# Mus musculus Calm3 (Calmodulin-3) [P0DP28]

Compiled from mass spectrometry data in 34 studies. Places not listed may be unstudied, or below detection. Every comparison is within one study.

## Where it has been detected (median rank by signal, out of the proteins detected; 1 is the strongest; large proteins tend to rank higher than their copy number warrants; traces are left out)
* astrocytes | #16 of 6200 (1 study)
* Renca cells | #8 of 920 (1 study)
* olfactory bulb | #23 of 2800 (1 study)
* mast cells | #49 of 6600 (1 study)
* cortex | #52 of 4100 (2 studies, 37 to 67)
* gonadal white adipocytes | #71 of 7600 (1 study)
* thalamus | #77 of 8800 (1 study)
* prostate | #48 of 3100 (2 studies, 47 to 49)
* Hepa 1-6 cells | #61 of 4500 (1 study)
* posterior presomitic mesoderm | #130 of 7400 (1 study)
* adipose tissue | #130 of 6500 (1 study)
* somites | #150 of 7500 (1 study)
* pluripotent stem cells | #150 of 7000 (1 study)
* anterior presomitic mesoderm | #170 of 7500 (1 study)
* IMG microglial cells | #230 of 8300 (1 study)
* small mesenteric artery | #84 of 1100 (1 study)
* Hoxb8-FL cells | #130 of 2600 (1 study)
* intestinal crypts | #180 of 4100 (1 study)
* ileum | #100 of 1100 (1 study)
* hepatoma cells | #300 of 8600 (1 study)
* ileum (Mus musculus with Schistosoma mansoni) | #120 of 1100 (1 study)
* ovary | #300 of 5900 (1 study)
* Th17 cells | #330 of 3100 (1 study)
* middle cerebral artery | #230 of 1100 (1 study)
* kidney (Mus musculus with Mouse kidney parvovirus) | #560 of 2100 (1 study)
* reticulocytes | #550 of 1900 (1 study)
* cerebral microvessels | #790 of 2300 (1 study)
* pancreatic cancer cells | #2200 of 7100 (1 study)

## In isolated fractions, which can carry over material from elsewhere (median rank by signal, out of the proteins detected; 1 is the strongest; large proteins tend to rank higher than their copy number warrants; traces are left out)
* lung, nuclear extract | #40 of 7400 (1 study)
* gonadal white adipocytes, culture medium | #42 of 6900 (1 study)
* kidney, nuclear extract | #100 of 7200 (1 study)
* brain microvessels, microvascular fragments | #280 of 9100 (1 study)
* bone marrow neutrophils, neutrophil extracellular traps (Mus musculus with SFTS virus) | #230 of 4200 (1 study)
* liver, nuclear extract | #280 of 6500 (1 study)
* bone marrow neutrophils, neutrophil extracellular traps | #260 of 4600 (1 study)
* pluripotent stem cells, chromatin | #900 of 5600 (1 study)
* brown adipose tissue, mitochondria | #950 of 4300 (1 study)

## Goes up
* right ventricle of mice; Pkp2 conditional knockout vs control: 1.3× (n=5)

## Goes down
* serum of mice; H. pylori gavage (4 weeks) vs water gavage: 1.7× (n=6)
* sorted blood reticulocytes of mice; Ube2h conditional knockout vs wild type: 1.4× (n=3)
* sorted blood reticulocytes of mice; Maea conditional knockout (Vav1-Cre) vs wild type: 1.4× (n=2)

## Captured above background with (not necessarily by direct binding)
* PIP-bead pull-downs from mouse CD4+ T cells; PI(3,4,5)P3 beads vs control beads: 13× (n=2)
* PIP-bead pull-downs from mouse CD4+ T cells; PI(4,5)P2 beads vs control beads: 8.8× (n=2)

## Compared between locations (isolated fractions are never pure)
* Mus musculus nuclear extract; kidney vs liver, ZT4: 2.1× higher (n=3)
* Mus musculus nuclear extract; kidney vs liver, ZT7: 1.6× higher (n=3)
* Mus musculus nuclear extract; lung vs liver, ZT7: 4.1× higher (n=3)
* Mus musculus nuclear extract; lung vs liver, ZT10: 3.5× higher (n=3)

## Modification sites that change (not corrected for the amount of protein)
* Y100 phosphorylation (P0DP28): mouse NMuMG mammary epithelial cells stably expressing the indicated construct; full-length Fgfr2 overexpression vs GFP: 3.8× higher (n=4)
* Y100 phosphorylation (P0DP28): mouse NMuMG mammary epithelial cells stably expressing the indicated construct; Fgfr2 lacking exon 18 overexpression vs GFP: 12× higher (n=4)
* Y100 phosphotyrosine (P0DP28): mouse NMuMG mammary epithelial cells stably expressing the indicated construct; Fgfr2 lacking exon 18 vs full-length Fgfr2: 1.8× higher (n=3)
* Y100 phosphorylation (P0DP28): mouse NMuMG mammary epithelial cells stably expressing the indicated construct; Fgfr2 lacking exon 18 fused to Bicc1 vs full-length Fgfr2 fused to Bicc1: 2.5× higher (n=3)